Secretory carrier-associated membrane protein (SCAMP2), Felis catus [A0ABI8A1D5]

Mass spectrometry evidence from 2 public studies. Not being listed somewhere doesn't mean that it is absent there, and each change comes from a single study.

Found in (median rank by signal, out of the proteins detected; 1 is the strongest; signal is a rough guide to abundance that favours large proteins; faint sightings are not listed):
- oocytes  no. 640 of 3200 (1 study)
- renal medulla  no. 1500 of 2400 (1 study)
- renal cortex  no. 1700 of 2600 (1 study)